Title: AAE7 (Acetate/butyrate--CoA ligase AAE7, peroxisomal) in Arabidopsis thaliana

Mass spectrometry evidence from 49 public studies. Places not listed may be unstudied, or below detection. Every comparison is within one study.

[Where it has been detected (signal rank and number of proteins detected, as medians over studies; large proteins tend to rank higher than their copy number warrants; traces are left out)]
- cell suspension culture  rank 360 of 4800 (1 study)
- cultured cells  rank 700 of 3100 (2 studies, 560 to 850)
- seed  rank 1300 of 7800 (1 study)
- root  rank 1400 of 6600 (5 studies, 750 to 2300)
- leaf  rank 1100 of 3000 (9 studies, middle half 990 to 1500)
- seedling  rank 1500 of 5000 (12 studies, middle half 1300 to 2100)
- mature pollen  rank 1400 of 3700 (1 study)
- shoot  rank 1600 of 4400 (5 studies, 1000 to 2500)
- rosette  rank 1500 of 3100 (4 studies, 410 to 2200)
- whole plant  rank 2000 of 4600 (5 studies, 1500 to 3300)
- dry seed  rank 1700 of 2800 (1 study)
- leaf epidermis  rank 2200 of 3700 (1 study)
- leaf epidermis (Arabidopsis thaliana with Fusarium graminearum)  rank 2500 of 3600 (1 study)

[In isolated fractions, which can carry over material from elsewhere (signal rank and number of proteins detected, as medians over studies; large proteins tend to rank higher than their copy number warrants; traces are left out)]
- cell suspension culture, soluble fraction  rank 420 of 6000 (1 study)
- leaf, ammonium sulfate fraction  rank 270 of 1300 (1 study)

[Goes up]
- Cvi-0 vs Col-0, imbibed seeds, monosomal fraction [seeds of Arabidopsis thaliana accession Cvi-0 vs seeds of Arabidopsis thaliana accession Col-0]: 4.2x (n=3)
- Cvi-0 vs Col-0, imbibed seeds, polysomal fraction [seeds of Arabidopsis thaliana accession Cvi-0 vs seeds of Arabidopsis thaliana accession Col-0]: 3x (n=3)
- 150 mM NaCl for 2 days vs untreated, in Col-0 [seedlings of Arabidopsis thaliana Col-0]: 3.4x (n=3)

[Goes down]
- simultaneous copper and iron deficiency vs control [rosette leaves of hydroponically grown Arabidopsis thaliana Col-0 plants]: 1.6x (n=4)
- pNHP1 line vs wild type [leaves of 28-day-old Arabidopsis thaliana plants]: 1.7x (n=3)
- pNHP2 line vs wild type [leaves of 28-day-old Arabidopsis thaliana plants]: 1.7x (n=3)
- imbibed (48 h) vs freshly harvested seeds, polysomal fraction [seeds of Arabidopsis thaliana accession Col-0]: 4.5x (n=3)
- var1-1 mutant vs wild type, under cold stress at 12 °C [whole Arabidopsis thaliana plants]: 2.4x (n=3)

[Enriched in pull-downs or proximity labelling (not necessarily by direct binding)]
- MTF BirA mitochondrial pull-down vs wild-type control pull-down [streptavidin pull-downs of mitochondria from Arabidopsis thaliana root cell cultures]: 2.1x (n=3)
- mRACE pull-down of MTF-labelled mitochondria vs wild-type negative control, root cultures [mRACE affinity purifications from Arabidopsis thaliana root cultures]: 2.2x (n=3)
- TurboID-ROP6 pull-down vs TurboID-YFP alone, both IAA-treated [streptavidin pull-downs from 7-day-old Arabidopsis thaliana seedlings expressing TurboID-Venus-ROP6 vs streptavidin pull-downs from 7-day-old Arabidopsis thaliana seedlings expressing TurboID-YFP]: 2.6x (n=3)